# Ythdc1 – YTH domain-containing protein 1, Mus musculus

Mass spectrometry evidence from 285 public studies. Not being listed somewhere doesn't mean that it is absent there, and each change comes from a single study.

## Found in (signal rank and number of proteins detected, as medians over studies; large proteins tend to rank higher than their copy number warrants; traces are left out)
* orthotopic ovarian tumor  rank 410 of 930 (1 study)
* Th17 cells  rank 1100 of 6000 (1 study)
* induced regulatory T cells  rank 880 of 3800 (1 study)
* femur  rank 1600 of 6200 (1 study)
* spermatocytes  rank 1700 of 7000 (1 study)
* late 1-cell embryo  rank 1500 of 5200 (2 studies, 1300 to 1700)
* bone marrow inflammatory monocytes  rank 1800 of 6700 (1 study)
* MII oocytes  rank 1600 of 5200 (2 studies, 1400 to 1700)
* kidney medullary cells  rank 1400 of 4200 (1 study)
* late 2-cell embryo  rank 1600 of 5200 (2 studies, 1400 to 1700)
* NSC-34 cells  rank 1700 of 6300 (1 study)
* pluripotent stem cells  rank 1800 of 7000 (1 study)
* forebrain excitatory neurons  rank 1500 of 4700 (1 study)
* CD4+ T cells  rank 1900 of 7100 (7 studies, 1500 to 3200)
* mast cells  rank 1800 of 6600 (1 study)
* spermatogonia  rank 1800 of 5900 (2 studies, 1700 to 1900)
* spinal cord neural stem cells  rank 1700 of 5400 (1 study)
* spinal cord macrophages  rank 2200 of 8400 (1 study)
* MIN6 cells  rank 2200 of 8300 (1 study)
* posterior presomitic mesoderm  rank 2100 of 7400 (1 study)
* round spermatids  rank 2000 of 6100 (2 studies, 1600 to 2400)
* T cells  rank 2100 of 6100 (3 studies, 1800 to 2300)
* small cell lung cancer cells  rank 2000 of 5700 (1 study)
* anterior presomitic mesoderm  rank 2300 of 7500 (1 study)
* naive CD4+ T cells  rank 1700 of 4200 (2 studies, 1500 to 1900)
* pelvis  rank 2100 of 6100 (1 study)
* somites  rank 2400 of 7500 (1 study)
* Neuro-2a cells  rank 2400 of 7200 (2 studies, 1700 to 3100)
* forearm bone  rank 2200 of 6400 (1 study)
* Y1 cells  rank 1600 of 3400 (1 study)
* lung tumor  rank 1900 of 4400 (1 study)
* mIMCD-3 cells  rank 2000 of 5100 (2 studies, 1700 to 2400)
* J774A.1 cells  rank 2200 of 5900 (1 study)
* N9 microglia  rank 2300 of 6300 (1 study)
* B cells  rank 2300 of 6000 (3 studies, 1200 to 3600)
* blood progenitor cells  rank 2600 of 8300 (1 study)
* lymph node T cells  rank 2500 of 7000 (1 study)
* spleen T cells  rank 1700 of 3300 (1 study)
* CD8+ T cells  rank 2500 of 6700 (12 studies, middle half 2100 to 2800)
* head  rank 2300 of 5800 (1 study)
* NIH-3T3 cells  rank 2400 of 6200 (4 studies, 1900 to 3100)
* neural stem cells  rank 1900 of 4000 (3 studies, 1500 to 3800)
* mini-oocytes  rank 2400 of 6000 (1 study)
* MH22a cells  rank 2500 of 6300 (1 study)
* naive CD8+ T cells  rank 2200 of 4700 (2 studies, 1900 to 2400)
* marginal zone B cells  rank 2200 of 4900 (1 study)
* splenic marginal zone B cells  rank 2200 of 4900 (1 study)
* neocortex  rank 2300 of 5100 (1 study)
* primary neurons  rank 3100 of 9200 (1 study)
* microglia  rank 2600 of 6700 (6 studies, 1400 to 4200)
* cortical neurons  rank 2500 of 6000 (5 studies, 1600 to 4700)
* hepatoma cells  rank 3000 of 8600 (1 study)
* pancreatic cancer cells  rank 2700 of 7100 (1 study)
* LLC cells  rank 2400 of 5500 (1 study)
* activated B cells  rank 2900 of 7800 (2 studies, 2500 to 3300)
* embryonic fibroblasts  rank 2700 of 6500 (9 studies, middle half 2100 to 3700)
* subcutaneous adipose tissue  rank 3100 of 8700 (1 study)
* embryonic stem cells  rank 2400 of 5400 (18 studies, middle half 2100 to 2700)
* E0771 cells  rank 2600 of 6000 (1 study)
* immortalized macrophages  rank 2000 of 3400 (2 studies, 1200 to 2700)
* glomerulus  rank 2900 of 7400 (2 studies, 2600 to 3100)
* visceral adipose tissue  rank 3200 of 8700 (1 study)
* bone marrow pro/pre-B cells  rank 2200 of 4200 (1 study)
* immortalized bone marrow-derived macrophages  rank 2400 of 4800 (4 studies, 1300 to 2700)
* MutuDC cells  rank 2800 of 6400 (1 study)
* spleen B cells  rank 2600 of 5900 (2 studies, 2600 to 2700)
* CGR8 cells  rank 2700 of 6000 (1 study)
* GT1-7 cells  rank 2300 of 4200 (1 study)
* activated CD4+ T cells  rank 2400 of 4600 (2 studies, 1600 to 3200)
* neural retina  rank 2800 of 6200 (2 studies, 2400 to 3200)
* olfactory bulb  rank 2500 of 5200 (2 studies, 1100 to 3900)
* gastruloids  rank 2500 of 5000 (1 study)
* brown adipose tissue  rank 3200 of 7900 (1 study)
* splenic red pulp macrophages  rank 2900 of 6400 (1 study)
* bone marrow monocytes  rank 2300 of 4100 (1 study)
* embryo  rank 2700 of 5400 (2 studies, 2300 to 3000)
* lung neutrophils  rank 2300 of 3800 (1 study)
* preMegE bone marrow progenitors  rank 2400 of 4200 (1 study)
* LM3 cells  rank 2800 of 5800 (1 study)
* primary myoblasts  rank 2600 of 5000 (2 studies, 2000 to 3200)
* cortical astrocytes  rank 3000 of 6500 (1 study)
* forebrain  rank 3200 of 7600 (1 study)
* skin fibroblasts  rank 2700 of 5400 (1 study)
* neuroblastoma tumor  rank 3400 of 8200 (2 studies, 3300 to 3500)
* bone marrow-derived macrophages  rank 3400 of 8000 (2 studies, 2400 to 4400)
* colon epithelium (Mus musculus with Citrobacter rodentium)  rank 3000 of 6300 (1 study)
* BMA3.1A7 cells  rank 2800 of 5500 (1 study)
* hematopoietic progenitor cells  rank 3100 of 6600 (1 study)
* B16 cells  rank 2900 of 5600 (1 study)
* AML cells  rank 2900 of 5600 (1 study)
* lung adenocarcinoma cells  rank 2900 of 5500 (1 study)
* intestinal crypts  rank 2500 of 4100 (1 study)
* fibroblasts  rank 3100 of 6400 (2 studies)
* colon epithelial cells  rank 3300 of 7300 (2 studies)
* muscle stem cells  rank 3000 of 5900 (2 studies, 2800 to 3200)
* cardiac outflow tract  rank 3100 of 6200 (1 study)
* Ba/F3 cells  rank 2900 of 5300 (2 studies, 2700 to 3000)
* RAW264.7 cells  rank 2900 of 5300 (3 studies, 2700 to 3500)
* tenocytes  rank 3100 of 6200 (1 study)
* testis  rank 3600 of 8400 (5 studies, 1600 to 5800)
* alveolar type 2 cells  rank 2400 of 3700 (1 study)
* B16-F10 cells  rank 3400 of 7400 (1 study)
* IMG microglial cells  rank 3600 of 7700 (2 studies, 2800 to 4300)
* retina  rank 3000 of 5300 (6 studies, 590 to 3800)
* cerebral cortex  rank 3300 of 6500 (4 studies, 1400 to 5100)
* hepatocytes  rank 3500 of 7100 (2 studies, 3500 to 3600)
* nucleus pulposus  rank 2800 of 4300 (1 study)
* lineage-negative bone marrow cells  rank 2700 of 4000 (1 study)
* lung fibroblasts  rank 3600 of 7100 (1 study)
* natural killer cells  rank 2900 of 4600 (1 study)
* preCFU-E bone marrow progenitors  rank 2900 of 4400 (1 study)
* blastocyst  rank 2900 of 4400 (3 studies, 1100 to 3000)
* embryo head  rank 3700 of 7400 (1 study)
* ovary  rank 3600 of 6900 (2 studies, 3500 to 3600)
* BV-2 cells  rank 3400 of 6200 (3 studies, 1300 to 3700)
* γδT17 cells  rank 3400 of 6100 (1 study)
* MEF cells  rank 3100 of 5100 (1 study)
* spinal cord stem cell cultures  rank 3100 of 4900 (1 study)
* Paneth cells  rank 3000 of 4600 (1 study)
* Paneth cells (Mus musculus with Salmonella enterica)  rank 3000 of 4600 (1 study)
* prefrontal cortex  rank 3300 of 5600 (2 studies, 2800 to 3800)
* T-cell blasts  rank 2800 of 4100 (1 study)
* activated splenocytes  rank 3100 of 5000 (1 study)
* Th2 cells  rank 3700 of 7200 (2 studies, 3200 to 4300)
* calvaria  rank 3000 of 4600 (1 study)
* liver-recruited macrophages  rank 3000 of 4600 (1 study)
* kidney  rank 3900 of 7400 (5 studies, 1700 to 5000)
* epididymal white adipose tissue  rank 3100 of 4800 (1 study)
* cerebellum  rank 3700 of 6600 (3 studies, 1500 to 3800)
* cytotoxic T cells  rank 3700 of 6700 (4 studies, 3200 to 4400)
* paw skin  rank 3900 of 6900 (2 studies, 3700 to 4000)
* intestinal organoids  rank 3400 of 5300 (2 studies, 2800 to 4100)
* thymus  rank 4200 of 7900 (2 studies, 3700 to 4700)
* brain  rank 3800 of 6700 (10 studies, middle half 2700 to 4100)
* kidney tubules  rank 3800 of 6600 (1 study)
* Hepa 1-6 cells  rank 4200 of 7800 (1 study)
* colon (Mus musculus with Citrobacter rodentium)  rank 3300 of 4700 (1 study)
* blood myeloid cells  rank 3700 of 6000 (1 study)
* lung  rank 4200 of 7400 (4 studies, 2800 to 5400)
* bEnd.3 cells  rank 3700 of 5600 (1 study)
* C2C12 cells  rank 4200 of 7200 (1 study)
* preosteoclasts  rank 3700 of 5600 (1 study)
* cancer-associated fibroblasts  rank 3700 of 5500 (1 study)
* heart  rank 4100 of 6500 (3 studies, 1900 to 4200)
* hippocampus  rank 3900 of 5900 (2 studies, 3600 to 4300)
* liver  rank 4400 of 7100 (13 studies, middle half 3700 to 4800)
* intestine  rank 4500 of 7600 (3 studies, 3100 to 5500)
* striatum  rank 4600 of 7700 (2 studies, 4400 to 4700)
* hippocampal neurons  rank 4500 of 7300 (2 studies, 4500 to 4600)
* cultured microglia  rank 4500 of 7000 (1 study)
* thalamus  rank 5000 of 8800 (1 study)
* colon  rank 5300 of 9400 (2 studies, 4900 to 5600)
* spleen  rank 5000 of 8300 (5 studies, 1700 to 5400)
* intestinal epithelial cells  rank 4600 of 7300 (1 study)
* brain endothelial cells  rank 4800 of 7200 (1 study)
* glomeruli  rank 5600 of 9700 (1 study)
* kidney glomerulus  rank 5300 of 8800 (1 study)
* pancreas  rank 5200 of 7900 (1 study)
* dorsal root ganglion  rank 5600 of 8800 (2 studies, 5200 to 6000)
* thoracic aorta  rank 5300 of 7900 (1 study)
* gonadal white adipocytes  rank 5300 of 7600 (1 study)

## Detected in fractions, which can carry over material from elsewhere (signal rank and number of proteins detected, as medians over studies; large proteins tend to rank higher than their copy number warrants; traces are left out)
* forebrain excitatory neurons, nucleus  rank 370 of 2100 (1 study)
* liver, pericentric heterochromatin  rank 380 of 2100 (1 study)
* brain, pericentric heterochromatin  rank 440 of 2800 (1 study)
* embryonic stem cells, chromatin  rank 540 of 3500 (5 studies, 380 to 1000)
* pluripotent stem cells, chromatin  rank 680 of 5600 (1 study)
* brain, nucleus  rank 520 of 3100 (1 study)
* leptotene/zygotene spermatocytes, chromatin  rank 410 of 1700 (1 study)
* pachytene/diplotene/diakinesis spermatocytes, chromatin  rank 490 of 2000 (1 study)
* liver, nucleus  rank 670 of 2800 (1 study)
* embryonic stem cells, nucleus  rank 1200 of 6700 (1 study)
* early differentiated embryonic stem cells, chromatin  rank 1200 of 4200 (1 study)
* C2C12 cells, nucleus  rank 1600 of 5800 (1 study)
* cerebral cortex, cytosol  rank 2100 of 8200 (1 study)

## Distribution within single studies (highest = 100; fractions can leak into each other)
* microglia 100, BV-2 cells 22, cultured microglia 11
* fractions of neural stem cells: nucleus 100, cytosol 64, whole 48

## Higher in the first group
* blastocyst vs full-grown oocyte — blastocysts from C57BL/6J female x PWK/PhJ male mice, cultured in vitro from 8-cell embryos vs full-grown oocytes of C57BL/6J female mice — quantified only in Blastocyst (n=2)
* Compound 27 Elovl1 inhibitor (7 days) vs vehicle — membrane fraction of bone marrow cells from INR leukemic mice co-cultured with bone marrow endothelial cells — 1.5x (n=3)
* DSS colitis day 10 vs healthy — decellularized extracellular matrix of colon from mice — 2x (n=5)
* CYLD-deficient vs wild-type, day 4 of reprogramming — mouse embryonic fibroblasts and early iPSC colonies during reprogramming with Yamanaka factors — 1.6x (n=3)
* osmotic stress (sucrose 450 mosm/L, 24 h) vs control medium, both mock transfected — mouse embryonic fibroblast (MEF) cells — 2.4x (n=5)
* osmotic stress (sucrose 450 mosm/L, 24 h) vs control medium, both Bpgm knockdown — mouse embryonic fibroblast (MEF) cells — 1.9x (n=5)
* cerulein-induced acute pancreatitis vs sham — pancreas of mice — 1.5x (n=6)

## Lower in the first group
* Myc knockout vs control — splenic follicular B cells from mice, sorted and activated in culture with anti-IgM and IL-4 for 24 h — 1.7x (n=3)
* Compound 27 Elovl1 inhibitor (5 days) vs vehicle — cytoplasmic fraction of bone marrow cells from INR leukemic mice co-cultured with bone marrow endothelial cells — 1.6x (n=3)
* 4 weeks vs 1 week of age — brain of C57BL/6J mice — 2.1x (n=9)
* 120 h vs 0 h — mouse embryonic stem cell-derived gastruloids — 1.7x (n=3)
* differentiated enterocyte-like state (Wnt inhibition with IWP-2) vs crypt-like state (Wnt stimulation with CHIR99021) — mini-gut organoids grown from mouse Lgr5+ intestinal stem cells in Matrigel — 1.6x (n=3)
* differentiated (Wnt inhibition, IWP-2) vs crypt-like (Wnt stimulation, CHIR99021) — mini-gut organoids grown in Matrigel from mouse Lgr5+ intestinal stem cells — 1.7x (n=3)
* Mycobacterium tuberculosis infection (MOI 5, 24 h) vs uninfected — J774.2 mouse macrophage cells — 2.8x (n=3)
* 4 weeks vs 1 week of age — kidney of C57BL/6J mice — 1.7x (n=10)
* IgE and IL-4 vs untreated — cultured primary mouse mast cells — 1.5x (n=4)
* IgE, IL-4 and IL-33 vs untreated — cultured primary mouse mast cells — 1.6x (n=4)
* postnatal day 15 vs day 10 — oocytes isolated from mouse ovaries — 3.4x (n=6)

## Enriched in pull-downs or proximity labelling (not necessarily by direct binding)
* UV cross-linked vs non-cross-linked, wild type — RNA-bound peptides from brain cells of 12-week-old wild-type and R6/2 Huntington's disease model mice — quantified only in WT UV (n=5)
* UV cross-linked vs non-cross-linked, R6/2 model — RNA-bound peptides from brain cells of 12-week-old wild-type and R6/2 Huntington's disease model mice — quantified only in HD UV (n=5)
* FUS pull-down vs control pull-down — affinity pull-downs from cultured mouse cells — 6.7x (n=4)
* anti-GR pull-down vs IgG pull-down, in wild-type cells — anti-GR ChIP pull-downs from mouse embryonic fibroblasts — quantified only in wild-type GR (n=3)
* Mta3-FLAG pull-down vs untagged control pull-down, both after Mbd3 deletion — anti-FLAG pull-downs from nuclear extracts of mouse E14 embryonic stem cells — quantified only in Mta3 bait Mbd3 deleted (n=3, technical repeats)
* TRF2 ChIP vs IgG ChIP — ChIP pull-downs of crosslinked chromatin from mouse R1E embryonic stem cells — 2.1x (n=4)
* TRF2 ChIP vs IgG ChIP — ChIP pull-downs of crosslinked chromatin from mouse liver — quantified only in TRF2 ChIP (n=4)
* wild-type SFPQ pull-down vs empty vector — co-immunoprecipitations from mouse N2A cells expressing HA-tagged human SFPQ variants or empty vector — 2.6x (n=4)
* altSFPQ pull-down vs empty vector — co-immunoprecipitations from mouse N2A cells expressing HA-tagged human SFPQ variants or empty vector — 2.2x (n=4)
* NLS-truncated SFPQ pull-down vs empty vector — co-immunoprecipitations from mouse N2A cells expressing HA-tagged human SFPQ variants or empty vector — 2x (n=4)
* KLF5 antibody pull-down vs IgG control — anti-KLF5 and control IgG immunoprecipitations from mouse trophoblast stem cells — 4.1x (n=3)

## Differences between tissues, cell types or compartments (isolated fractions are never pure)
* brain capillary fraction vs whole brain lysate — Mus musculus — 3.1x higher (n=4)
* liver vs brain — Mus musculus — 1.4x lower (n=2)
* lung vs liver, ZT7 — Mus musculus nuclear extract — 2.6x lower (n=3)
* nucleus vs whole cell input — mouse neural stem cells — 2x higher (n=4)
* outer nuclear layer vs photoreceptor segments, in control mice — Mus musculus — 2.1x higher (n=6)

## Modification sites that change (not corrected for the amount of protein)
* S118 phosphorylation (E9Q5K9): 4OHT induction of cRAF-ErT2 (2 h) vs non-induced, both with DMSO — Erk1-knockout, Erk2-null mouse embryonic stem cells expressing analogue-sensitive Erk2 Q103A and inducible cRAF-ErT2 — 4x higher (n=3)
* S118 phosphorylation (E9Q5K9): 1-NM-PP1 vs DMSO pretreatment, both with 4OHT induction — Erk1-knockout, Erk2-null mouse embryonic stem cells expressing analogue-sensitive Erk2 Q103A and inducible cRAF-ErT2 — 2.5x lower (n=3)
* S119 phosphorylation (E9Q5K9): ruxolitinib and EPO vs EPO alone, wild-type JAK2 — mouse Ba/F3 pro-B cells expressing JAK2 — 8.1x lower (n=4)
* S119 phosphorylation (E9Q5K9): 4OHT induction of cRAF-ErT2 (2 h) vs non-induced, both with DMSO — Erk1-knockout, Erk2-null mouse embryonic stem cells expressing analogue-sensitive Erk2 Q103A and inducible cRAF-ErT2 — 6.6x higher (n=3)
* S119 phosphorylation (E9Q5K9): 1-NM-PP1 vs DMSO pretreatment, both with 4OHT induction — Erk1-knockout, Erk2-null mouse embryonic stem cells expressing analogue-sensitive Erk2 Q103A and inducible cRAF-ErT2 — 3.4x lower (n=3)
* S120 phosphorylation (E9Q5K9): JAK2 V617F vs wild-type JAK2, both untreated — mouse Ba/F3 pro-B cells expressing JAK2 — 1.9x lower (n=4)
* S120 phosphorylation (E9Q5K9): 4OHT induction of cRAF-ErT2 (2 h) vs non-induced, both with DMSO — Erk1-knockout, Erk2-null mouse embryonic stem cells expressing analogue-sensitive Erk2 Q103A and inducible cRAF-ErT2 — 2.4x higher (n=3)
* S120 phosphorylation (E9Q5K9): 1-NM-PP1 vs DMSO pretreatment, both with 4OHT induction — Erk1-knockout, Erk2-null mouse embryonic stem cells expressing analogue-sensitive Erk2 Q103A and inducible cRAF-ErT2 — 2x lower (n=3)
* S122 phosphorylation (E9Q5K9): Ybx1 shRNA knockdown vs non-targeting shRNA — mouse Ba/F3 pro-B cells expressing JAK2 V617F — quantified only in shNT control (n=4)
* S146+S152 phosphorylation (E9Q5K9): TrkC D240A;D242A knock-in vs wild type — hippocampus of 4-week-old mice — 1.3x higher (n=4)
* S152 phosphorylation (E9Q5K9): 450 mOsm/l medium vs 350 mOsm/l control, both at 37 °C — quiescent primary lung fibroblasts from mice, grown to confluence in culture — 1.6x higher (n=2)
* S274 phosphorylation (E9Q5K9): 32 °C vs 37 °C, both in 350 mOsm/l medium — quiescent primary lung fibroblasts from mice, grown to confluence in culture — 1.6x higher (n=2)
* S295 phosphorylation (E9Q5K9): pilocarpine-induced status epilepticus vs mock treatment, both 24 h after, diazepam given to both — hippocampus of adult male C57BL/6N mice — 10x higher (n=4)
* S309 phosphorylation (E9Q5K9): Ybx1 shRNA knockdown vs non-targeting shRNA — mouse Ba/F3 pro-B cells expressing JAK2 V617F — 2x lower (n=4)
* S309 phosphorylation (E9Q5K9): quizartinib (24 h) vs untreated — mouse Ba/F3 cells expressing FLT3-ITD with the insertion in the juxtamembrane domain — 1.5x higher (n=4)
* S309 phosphorylation (UID25119): 1 Gy X-rays vs unirradiated, 5 min after irradiation — mouse IB10 embryonic stem cells — 1.5x lower (n=6)
* S425 phosphorylation (E9Q5K9): ruxolitinib and EPO vs EPO alone, wild-type JAK2 — mouse Ba/F3 pro-B cells expressing JAK2 — 2.6x lower (n=4)
* S54 phosphorylation (E9Q5K9): pilocarpine-induced status epilepticus vs mock treatment, both 4 h after, diazepam given to both — hippocampus of adult male C57BL/6N mice — 1.9x higher (n=4)
* T267 phosphorylation (E9Q5K9): BVD-523 vs no inhibitor, wild-type Erk1, day 3 — mouse NIH3T3 cell clones stably expressing human Erk1 — 3.1x higher (n=3)